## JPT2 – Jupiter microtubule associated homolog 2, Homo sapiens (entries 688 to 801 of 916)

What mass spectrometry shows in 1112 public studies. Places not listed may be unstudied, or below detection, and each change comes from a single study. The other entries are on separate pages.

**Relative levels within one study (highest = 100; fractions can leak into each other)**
- UT-7 cells 100, SD-1 cells 96, KG-1a cells 91, RS4;11 cells 81, down to Kasumi-1 cells 22
- TANOUE cells 100, 697 cells 89, REH cells 79, MOLT-4 cells 76, down to COG-LL-355h cells 31
- fractions of trophectoderm stem cells: whole 100, extracellular vesicles 26
- CAL-33 cells 100, HEK293T cells 69, SK-N-AS cells 49, Jurkat cells 33
- U2OS cells 100, RPE1 cells 70, HCT116 cells 59, HEK293T cells 57
- HLF cells 100, PH5CH hepatocytes 100, HLE cells 96, Hep3B cells 60, down to SNU-182 cells 40
- LPS141 cells 100, MCF7 cells 94, K562 cells 70, A431 cells 69, down to SK-MEL-2 cells 27
- colorectal cancer cell lines culture medium 100, lung cancer cell lines culture medium 62, cancer-associated fibroblasts culture medium 53, pancreatic cancer cell lines culture medium 50
- MIA PaCa-2 cells 100, PANC-1 cells 81, SW1990 cells 43, Panc 10.05 cells 40, down to AsPC-1 cells 27
- HLF cells 100, PH5CH cells 100, HLE cells 96, Hep3B cells 60, down to PH5CM-LTb1 cells 30
- PANC-1 cells 100, PANC-1 and stellate cell co-culture 88, pancreatic stellate cells 27
- PANC-1 cells 100, PANC-1 and stellate cell co-culture 83, pancreatic stellate cells 15
- JHOC-5 cells 100, SK-OV-3 cells 74, KURAMOCHI cells 54, IGROV1 cells 52, down to OVSAHO cells 14
- fractions of neural stem cells: whole 100, cytosol 95, nucleus 25
- K562 cells 100, NOMO-1 cells 78, MOLM-16 cells 43

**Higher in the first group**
- human A1847 ovarian cancer cells | dBET6-resistant vs parental | 1.7-fold (n=4)
- human A673 Ewing sarcoma cells with doxycycline-inducible EWSR1-FLI1 shRNA | doxycycline-induced EWSR1-FLI1 knockdown vs untreated | 2.5-fold (n=3)
- primary B cells isolated from human peripheral blood and cultured | EBV infection (4 days) vs uninfected | 1.9-fold (n=3)
- primary B cells isolated from human peripheral blood and cultured | EBV infection (7 days) vs uninfected | 2-fold (n=3)
- primary B cells isolated from human peripheral blood and cultured | EBV infection (14 days) vs uninfected | 1.8-fold (n=3)
- primary B cells isolated from human peripheral blood and cultured | EBV infection (28 days) vs uninfected | 1.8-fold (n=3)
- human BxPC-3 pancreatic ductal adenocarcinoma cells | RS-35d (20 µM, 24 h) vs DMSO vehicle | quantified only in RS-35d (n=3)
- human Calu-3 cells | SARS-CoV-2 infection (24 h) vs mock | 1.8-fold (n=3)
- human cerebral organoids derived from stem cells | day 43 vs day 0 of differentiation | 1.7-fold (n=4)
- human EW-7 Ewing sarcoma cells with doxycycline-inducible EWSR1-FLI1 shRNA | doxycycline-induced EWSR1-FLI1 knockdown vs untreated | 2.7-fold (n=3)
- frontal cortex tissue homogenates from human donors | cerebral amyloid angiopathy vs non-demented controls (Braak 0-3) | 1.6-fold (n=5)
- human HCCLM3 hepatocellular carcinoma cells | TGFB1 (10 ng/mL, 48 h) vs untreated | quantified only in TGFB1 (n=3)
- human HCT116 colorectal cancer cells | CSC-enriched spheroids in serum-free 3D culture vs adherent parental cells in serum-containing medium | 4-fold (n=3)
- hepatic progenitor cells (day 9 of differentiation) derived from human embryonic stem cells | HNF4A DNA-binding domain deletion vs wild type, at day 9 | 2-fold (n=4)
- immature hepatocytes (day 16 of differentiation) derived from human embryonic stem cells | HNF4A DNA-binding domain deletion vs wild type, at day 16 | 1.8-fold (n=4)
- human HepG2 cells | simvastatin (25 µM, 48 h) vs vehicle control | quantified only in simvastatin (n=3, technical repeats)
- human HT-29 colorectal adenocarcinoma cells | 50 µM mitragynine (24 h) vs DMSO vehicle | 1.9-fold (n=5)
- H9 human embryonic stem cells differentiating into induced neurons by NGN2 induction | day 1 vs day 0 of neuronal differentiation | 1.8-fold (n=2)
- H9 human embryonic stem cells differentiating into induced neurons by NGN2 induction | day 2 vs day 0 of neuronal differentiation | 1.6-fold (n=2)
- H9 human embryonic stem cells differentiating into induced neurons by NGN2 induction | day 4 vs day 0 of neuronal differentiation | 1.4-fold (n=2)
- H9 human embryonic stem cells differentiating into induced neurons by NGN2 induction | day 6 vs day 0 of neuronal differentiation | 1.6-fold (n=2); this study has 3 more such comparisons
- human K029A melanoma cells | pitavastatin plus GGPP vs pitavastatin alone, in BRAF-inhibitor resistant cells | 1.4-fold (n=3)
- culture medium of human kidney PDGFRβ+ mesenchymal cells | TGF-β1 (96 h) vs untreated | 1.6-fold (n=3)
- lung tissue of non-small cell lung cancer patients | lung tumor vs normal tumor-adjacent tissue | 2-fold (n=25)
- human LX2 hepatic stellate cells | TGFb vs serum-free medium alone | 1.7-fold (n=3)
- laser-microdissected cells from FFPE lymph node tissue of a patient with composite lymphoma | classical Hodgkin lymphoma cells vs small lymphocytic lymphoma cells | 2-fold (n=4, technical repeats)
- human MCF7 breast cancer cells | STARD7 shRNA knockdown vs control shRNA | 1.8-fold (n=3)
- WHO grade I meningioma tumour tissue from patients | formalin-fixed paraffin-embedded vs fresh frozen preservation | 1.8-fold (n=8)
- primary human myotubes differentiated in culture from skeletal muscle myoblasts in serum-free medium | IGF1 supplementation vs none, day 8 of differentiation | 1.5-fold (n=4)
- human RD embryonal rhabdomyosarcoma cells | STAU1 knockdown vs control | 1.7-fold (n=3)
- human induced pluripotent stem cell-derived retinal pigment epithelium monolayers | 48 h after enzymatic dissociation vs undissociated monolayer | 1.4-fold (n=3)
- formalin-fixed paraffin-embedded soft tissue sarcoma tumours from patients | leiomyosarcoma vs undifferentiated pleomorphic sarcoma | 1.8-fold (n=10)

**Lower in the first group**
- human 1BR3-hTERT immortalized fibroblasts | 6 Gy irradiation (48 h) vs untreated, in PBRM1 knockout cells | 1.8-fold (n=2)
- human 22Rv1 prostate cancer cells | PeS-9 (4 µM, 48 h) vs DMSO vehicle | 1.8-fold (n=3)
- human 22Rv1 prostate cancer cells vs human RWPE-1 benign prostate epithelial cells | 22Rv1 prostate cancer cells vs benign RWPE-1 cells, both in MEM | 3.2-fold (n=3)
- human A549 lung carcinoma cells (lysate) | actinomycin D + nutlin-3a vs untreated | 3.4-fold (n=3)
- human A549 cells | influenza A virus infection (18 h) vs mock | 2-fold (n=3)
- primary human brain microvascular endothelial cells | paraquat (100 µM, 24 h) vs untreated | 1.6-fold (n=3)
- human CHLA-25 Ewing sarcoma cells with doxycycline-inducible EWSR1-ERG shRNA | doxycycline-induced EWSR1-ERG knockdown vs untreated | 6.1-fold (n=3)
- cortical neurons differentiated from human induced pluripotent stem cells vs neural progenitor cells differentiated from human induced pluripotent stem cells | neurons vs neural progenitor cells | 2.7-fold (n=6)
- 10-week cortical organoids differentiated from human induced pluripotent stem cells vs human induced pluripotent stem cells (UCLiOO017-A-1 line) | cortical organoids (IDMA medium) vs undifferentiated iPSCs | 4.7-fold (n=3)
- 10-week cortical organoids differentiated from human induced pluripotent stem cells vs human induced pluripotent stem cells (UCLiOO017-A-1 line) | cortical organoids (BrainPhys medium) vs undifferentiated iPSCs | 16-fold (n=3)
- human neural stem cells differentiated in culture for 14 days vs human neural stem cells in culture | 14 days of differentiation (PBS) vs undifferentiated | 1.5-fold (n=3)
- pan-cytokeratin-positive keratinocytes laser-microdissected from FFPE skin biopsies of people | toxic epidermal necrolysis vs healthy skin | 1.5-fold (n=5)
- human EW-3 Ewing sarcoma cells with doxycycline-inducible EWSR1-ERG shRNA | doxycycline-induced EWSR1-ERG knockdown vs untreated | 1.9-fold (n=3)
- human HEK293 Flp-In T-REx cells | ATP5MG-tFT expression vs no fusion protein | 1.8-fold (n=4)
- human HEK293 Flp-In T-REx cells | ATP5MG-tFT vs ILE-Deg-tFT expression | 1.6-fold (n=4)
- human HEK293 wild-type cells | hypoxia (1% O2, 1 week) vs normoxia (21% O2) | 1.5-fold (n=3)
- human HEK293T cells | NDUFB10 knockout vs wild type | 2.5-fold (n=3)
- human HEK293T cells | NDUFS2 knockout vs wild type | 1.6-fold (n=3)
- human HEK293T cells | MG132 vs DMSO in cysteine-free medium | 1.7-fold (n=4)
- CD34-positive hematopoietic stem cells from mobilized peripheral blood of healthy donors, expanded in vitro | 14 days on 2D polystyrene vs day 0 | 1.6-fold (n=4)
- CD34-positive hematopoietic stem cells from mobilized peripheral blood of healthy donors, expanded in vitro | 14 days on 3D PDMS scaffolds vs day 0 | 2.3-fold (n=4)
- human induced pluripotent stem cells undergoing hepatogenic differentiation | day 12 of hepatogenic differentiation vs day 0 undifferentiated | 1.7-fold (n=4)
- human induced pluripotent stem cells undergoing hepatogenic differentiation | day 12 of HC3X differentiation vs day 0 undifferentiated | 2.8-fold (n=4)
- human induced pluripotent stem cells undergoing hepatogenic differentiation | day 20 of HC3X differentiation vs day 0 undifferentiated | 3-fold (n=4)
- human HL-60 acute myeloid leukemia cells | venetoclax-azacitidine resistant subline vs parental | 1.9-fold (n=4)
- human HMC3 microglial cells | Torin2 (24 h) vs DMSO | 1.9-fold (n=3)
- human imBMEP-A immortalized bone marrow erythroid progenitor cells | day 7 vs day 0 of differentiation | 22-fold (n=8)
- human IMR-32 neuroblastoma cells stably transduced with shRNA lentivirus | PHLDA1 silencing vs control shRNA | 1.5-fold (n=5)
- NP-40-soluble fraction of human IMR90 lung fibroblasts | replicative senescent vs proliferative, both ATP-supplemented | 2.1-fold (n=4)
- human hiPSC-derived Ngn2-induced neurons vs human hiPSCs | Ngn2-induced neurons (18 days) vs hiPSCs | 2.9-fold (n=2)
- day-12 induced neurons derived from human H9 embryonic stem cells | FAM134A/B/C triple knockout vs wild type | 1.6-fold (n=3)
- day-12 induced neurons derived from human H9 embryonic stem cells | FAM134A/B/C, TEX264 and CCPG1 quintuple knockout vs wild type | 1.5-fold (n=3)
- day-12 induced neurons derived from human H9 embryonic stem cells | ATG12 knockout vs wild type | 2.2-fold (n=3)
- human iPSC-derived NGN2-induced glial-free excitatory neurons (igNeurons) differentiated from iPSCs | 9 days of differentiation vs undifferentiated iPSCs | 2.7-fold (n=3)
- human iPSC-derived NGN2-induced glial-free excitatory neurons (igNeurons) differentiated from iPSCs | day 40 neurons vs undifferentiated iPSCs | 5.6-fold (n=3)
- human iPSC-derived cells carrying doxycycline-inducible NGN2, cultured feeder-free | day 7 of neuronal induction vs undifferentiated iPSCs | 2.3-fold (n=3)
- human iPSC-derived cells carrying doxycycline-inducible NGN2, cultured feeder-free | day 14 of neuronal induction vs undifferentiated iPSCs | 2.1-fold (n=3)
- human induced pluripotent stem cells differentiated into keratinocytes in culture | day 17 of differentiation vs day 0 | 1.8-fold (n=5)
- human KOLF2.1J iPSCs differentiated into neurons in culture | day 3 of neuronal differentiation vs undifferentiated iPSCs | 1.5-fold (n=5)
- human KOLF2.1J iPSCs differentiated into neurons in culture | day 7 of neuronal differentiation vs undifferentiated iPSCs | 2.1-fold (n=5)
- human KOLF2.1J iPSCs differentiated into neurons in culture | day 14 of neuronal differentiation vs undifferentiated iPSCs | 1.9-fold (n=5)
- human KOLF2.1J iPSCs differentiated into neurons in culture | day 21 of neuronal differentiation vs undifferentiated iPSCs | 1.8-fold (n=5)
- human KOLF2.1J iPSCs differentiated into neurons in culture | day 28 of neuronal differentiation vs undifferentiated iPSCs | 1.8-fold (n=5)
- human NGN3-inducible iPSC-derived neurons (NGN3m line) differentiated in culture | day 5 vs day 0 of doxycycline-induced NGN3 differentiation | 3-fold (n=3)
- human NGN3-inducible iPSC-derived neurons (NGN3m line) differentiated in culture | day 5 vs day 3 of doxycycline-induced NGN3 differentiation | 2.8-fold (n=3)
- human iPSC-derived (KOLF2.1J) neurons differentiated for 21 days | HSV-1 (MOI 0.1, 5 days) vs mock infection | 2.8-fold (n=3)
- human iPSC-derived (KOLF2.1J) neurons differentiated for 21 days | HSV-1 (MOI 1, 5 days) vs mock infection | 3-fold (n=3)
- human iPSC-derived (KOLF2.1J) neurons differentiated for 21 days | HSV-1 (MOI 5, 5 days) vs mock infection | 2.4-fold (n=3)
- human Ff-I01 iPSCs differentiated into hepatocyte-like cells in 2D culture | day 7 of differentiation vs day 0 iPSCs | 3.1-fold (n=3)
- human Ff-I01 iPSCs differentiated into hepatocyte-like cells in 2D culture | day 9 of differentiation vs day 0 iPSCs | 3.1-fold (n=3)
- human Ff-I01 iPSCs differentiated into hepatocyte-like cells in 2D culture | day 11 of differentiation vs day 0 iPSCs | 3-fold (n=3)
- human Ff-I01 iPSCs differentiated into hepatocyte-like cells in 2D culture | day 13 of differentiation vs day 0 iPSCs | 3.5-fold (n=3); this study has 2 more such comparisons
- human jejunal enteroids derived from adult stem cells | apical-out suspension culture vs Matrigel culture, both in differentiation medium for 6 days | 1.5-fold (n=4)
- human K029A melanoma cells | pitavastatin (24 h) vs DMSO, in BRAF-inhibitor resistant cells | 1.4-fold (n=3)
- human K562 cells stably transduced with a lentiviral vector | LIN28A overexpression vs empty vector | 1.4-fold (n=3)
- immortalized human KM155C25 skeletal muscle satellite cells | differentiation day 2 (48 h) vs proliferating myoblasts (day -1) | 1.5-fold (n=3)
- immortalized human KM155C25 skeletal muscle satellite cells | differentiation day 3 (72 h) vs proliferating myoblasts (day -1) | 1.6-fold (n=3)
- immortalized human KM155C25 skeletal muscle satellite cells | differentiation day 4 (96 h) vs proliferating myoblasts (day -1) | 1.6-fold (n=3)
- human LNCaP prostate cancer cells vs human RWPE-1 benign prostate epithelial cells | LNCaP prostate cancer cells vs benign RWPE-1 cells, both in MEM | 1.6-fold (n=3)
- human LNCaP cells | compound T (48 h) vs DMSO | 1.5-fold (n=3)
- human LX2 hepatic stellate cells | 25% cell-free amniotic fluid vs none, both with TGFb | 2.3-fold (n=3)
- human MCF-7 breast cancer cells FACS-sorted from 3D spheroids | co-culture with neural progenitor cells vs spheroids alone | 3-fold (n=4)
- human MDA-MB-231 triple-negative breast cancer cells | TR-57 (150 nM, 48 h) vs DMSO vehicle | 5.4-fold (n=11)
- human MOLM-14 acute myeloid leukemia cells | 100 nM crenolanib vs DMSO control | 1.4-fold (n=3)
- human NCI-H660 cells | compound T (48 h) vs DMSO | 1.6-fold (n=3)
- human PaTu-8902 pancreatic cancer cells | 500 nM brequinar (7 days) vs DMSO | 1.6-fold (n=3)
- human PaTu-8902 pancreatic cancer cells | 5 uM brequinar (7 days) vs DMSO | 2.4-fold (n=3)